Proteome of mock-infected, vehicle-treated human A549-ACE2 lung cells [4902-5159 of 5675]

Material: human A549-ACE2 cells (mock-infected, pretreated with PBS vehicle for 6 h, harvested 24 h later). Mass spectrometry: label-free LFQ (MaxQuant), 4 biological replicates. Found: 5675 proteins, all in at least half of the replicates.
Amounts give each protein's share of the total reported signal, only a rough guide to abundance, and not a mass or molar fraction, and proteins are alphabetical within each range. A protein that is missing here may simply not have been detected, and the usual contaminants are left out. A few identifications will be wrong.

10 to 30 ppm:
* ABCB10 [Q9NRK6]
* ACADS [P16219]
* ACYP1 [P07311]
* AFAP1 [Q8N556]
* AFG2B [Q9BVQ7]
* AKT3 [Q9Y243]
* AKTIP [Q9H8T0]
* ALKBH2 [Q6NS38]
* ANAPC4 [Q9UJX5]
* ANKRD17 [O75179]
* ANKRD40 [Q6AI12]
* APLP1 [P51693]
* ARHGEF11 [O15085]
* ARID1B [Q8NFD5]
* ARIH2 [O95376]
* ARL6 [Q9H0F7]
* ARL8A [Q96BM9]
* ATG13 [O75143]
* ATG2B [Q96BY7]
* ATP7A [Q04656]
* AVL9 [Q8NBF6]
* BAG4 [O95429]
* BBC3 [Q9BXH1]
* BCKDK [O14874]
* BCR [P11274]
* BLOC1S5 [Q8TDH9]
* BRD7 [Q9NPI1]
* BSDC1 [Q9NW68]
* BUB1 [O43683]
* C17orf75 [Q9HAS0]
* C1orf198 [Q9H425]
* CALCOCO1 [Q9P1Z2]
* CCDC59 [Q9P031]
* CCNH [P51946]
* CDCA8 [Q53HL2]
* CDK5RAP1 [Q96SZ6]
* CDK7 [P50613]
* CEP170B [Q9Y4F5]
* CEP85 [Q6P2H3]
* CGAS [Q8N884]
* CHEK1 [O14757]
* CIC [Q96RK0]
* CIZ1 [Q9ULV3]
* CNNM3 [Q8NE01]
* CNOT4 [O95628]
* COA1 [Q9GZY4]
* COX19 [Q49B96]
* CPEB4 [Q17RY0]
* CTNNA2 [P26232]
* CUEDC2 [Q9H467]
* CXorf38 [Q8TB03]
* CYFIP2 [Q96F07]
* DDX59 [Q5T1V6]
* DHX34 [Q14147]
* DHX8 [Q14562]
* DMXL1 [Q9Y485]
* DNAJC21 [Q5F1R6]
* DNLZ [Q5SXM8]
* DNTTIP1 [Q9H147]
* DOCK1 [Q14185]
* DOCK11 [Q5JSL3]
* DSCC1 [Q9BVC3]
* DTX3L [Q8TDB6]
* DYRK1A [Q13627]
* EFR3A [Q14156]
* EIF4EBP2 [Q13542]
* EIF4ENIF1 [Q9NRA8]
* ELF1 [P32519]
* ENDOG [Q14249]
* EPB41 [P11171]
* ERCC3 [P19447]
* EXOG [Q9Y2C4]
* FAM169A [Q9Y6X4]
* FANCD2 [Q9BXW9]
* FARP1 [Q9Y4F1]
* FASTKD1 [Q53R41]
* FBXO3 [Q9UK99]
* FCF1 [Q9Y324]
* FIBP [O43427]
* FIGNL1 [Q6PIW4]
* FNDC3A [Q9Y2H6]
* FOXJ3 [Q9UPW0]
* FXYD5 [Q96DB9]
* GAMT [Q14353]
* GAN [Q9H2C0]
* GCC1 [Q96CN9]
* GID8 [Q9NWU2]
* GLCE [O94923]
* GLE1 [Q53GS7]
* GLMN [Q92990]
* GNAQ [P50148]
* GOSR2 [O14653]
* GPN3 [Q9UHW5]
* GPRIN3 [Q6ZVF9]
* GRK2 [P25098]
* GSPT2 [Q8IYD1]
* GTF2H1 [P32780]
* GTPBP1 [O00178]
* HERC1 [Q15751]
* HIP1R [O75146]
* HIRIP3 [Q9BW71]
* HMCES [Q96FZ2]
* HSPA12A [O43301]
* HTRA1 [Q92743]
* ID1 [P41134]
* IGSF3 [O75054]
* INTS4 [Q96HW7]
* IRF2BPL [Q9H1B7]
* ITSN2 [Q9NZM3]
* KCTD9 [Q7L273]
* KIF16B [Q96L93]
* KIF2C [Q99661]
* KLC4 [Q9NSK0]
* KLF13 [Q9Y2Y9]
* KMT2D [O14686]
* KNSTRN [Q9Y448]
* LENG1 [Q96BZ8]
* LIAT1 [Q6ZQX7]
* LIPA [P38571]
* MAGED1 [Q9Y5V3]
* MAPK8 [P45983]
* MAPT [P10636]
* MARS2 [Q96GW9]
* MAX [P61244]
* MCEE [Q96PE7]
* MED21 [Q13503]
* MEF2D [Q14814]
* METTL5 [Q9NRN9]
* MICALL1 [Q8N3F8]
* MIOS [Q9NXC5]
* MKLN1 [Q9UL63]
* MLLT10 [P55197]
* MLLT3 [P42568]
* MRTFA [Q969V6]
* MT-ATP6 [P00846]
* MTERF3 [Q96E29]
* MTMR6 [Q9Y217]
* MTSS2 [Q765P7]
* MUC5B [Q9HC84]
* MYO9B [Q13459]
* NANP [Q8TBE9]
* NCS1 [P62166]
* NDUFC1 [O43677]
* NEMP1 [O14524]
* NEPRO [Q6NW34]
* NEU1 [Q99519]
* NF2 [P35240]
* NFYC [Q13952]
* NOM1 [Q5C9Z4]
* NR2F2 [P24468]
* NUMBL [Q9Y6R0]
* ORC5 [O43913]
* OTUD5 [Q96G74]
* OTUD7B/OTUD7A [Q6GQQ9]
* PAK1 [Q13153]
* PATJ [Q8NI35]
* PDE8A [O60658]
* PEX1 [O43933]
* PEX3 [P56589]
* PFKFB2 [O60825]
* PHC2 [Q8IXK0]
* PHLDA2 [Q53GA4]
* PKP2 [Q99959]
* PKP4 [Q99569]
* PLEKHA1 [Q9HB21]
* POLR2K [P53803]
* POP7 [O75817]
* PPAT [Q06203]
* PPIL4 [Q8WUA2]
* PRIMPOL [Q96LW4]
* PRRC2B [Q5JSZ5]
* PRXL2C [Q7RTV5]
* PSMC3IP [Q9P2W1]
* PTBP2 [Q9UKA9]
* PTEN [P60484]
* PTRH1 [Q86Y79]
* RAB12 [Q6IQ22]
* RAB22A [Q9UL26]
* RAB3D [O95716]
* RABEP1 [Q15276]
* RANBP6 [O60518]
* RASAL2 [Q9UJF2]
* RFT1 [Q96AA3]
* RIN1 [Q13671]
* RNASEH1 [O60930]
* RNF170 [Q96K19]
* RNF31 [Q96EP0]
* ROBO1 [Q9Y6N7]
* RP9 [Q8TA86]
* RPP25 [Q9BUL9]
* RSBN1L [Q6PCB5]
* RWDD4 [Q6NW29]
* RXRA [P19793]
* SAMHD1 [Q9Y3Z3]
* SCML2 [Q9UQR0]
* SELENBP1 [Q13228]
* SGCE [O43556]
* SGPP1 [Q9BX95]
* SHANK2 [Q9UPX8]
* SKA3 [Q8IX90]
* SLC11A2 [P49281]
* SLC20A2 [Q08357]
* SLC25A15 [Q9Y619]
* SLC29A3 [Q9BZD2]
* SMPD2 [O60906]
* SNUPN [O95149]
* SNX33 [Q8WV41]
* SPDL1 [Q96EA4]
* SPINDOC [Q9BUA3]
* STAT2 [P52630]
* SULT1A1/SULT1A2 [P50225]
* TAF5 [Q15542]
* TAF7 [Q15545]
* TANK [Q92844]
* TAOK2 [Q9UL54]
* TDP1 [Q9NUW8]
* TENT4B [Q8NDF8]
* TFPI [P10646]
* TGFB1I1 [O43294]
* THNSL1 [Q8IYQ7]
* TIMM10B [Q9Y5J6]
* TIMM22 [Q9Y584]
* TIPIN [Q9BVW5]
* TMEM132A [Q24JP5]
* TMEM185B [Q9H7F4]
* TMEM223 [A0PJW6]
* TNRC6A [Q8NDV7]
* TOM1L2 [Q6ZVM7]
* TRAPPC11 [Q7Z392]
* TRAPPC5 [Q8IUR0]
* TRMT1 [Q9NXH9]
* TRMT2A [Q8IZ69]
* TSPYL5 [Q86VY4]
* TTC33 [Q6PID6]
* TTC38 [Q5R3I4]
* TUT7 [Q5VYS8]
* UBXN6 [Q9BZV1]
* UNK [Q9C0B0]
* UPF3B [Q9BZI7]
* URB2 [Q14146]
* USP16 [Q9Y5T5]
* USP32 [Q8NFA0]
* USP34 [Q70CQ2]
* VARS2 [Q5ST30]
* VGLL4 [Q14135]
* VPS11 [Q9H270]
* WDCP [Q9H6R7]
* WDR7 [Q9Y4E6]
* WDR83 [Q9BRX9]
* WDSUB1 [Q8N9V3]
* WWOX [Q9NZC7]
* XPR1 [Q9UBH6]
* YAF2 [Q8IY57]
* YJU2 [Q9BW85]
* YRDC [Q86U90]
* ZFHX3 [Q15911]
* ZNF185 [O15231]
* ZNF592 [Q92610]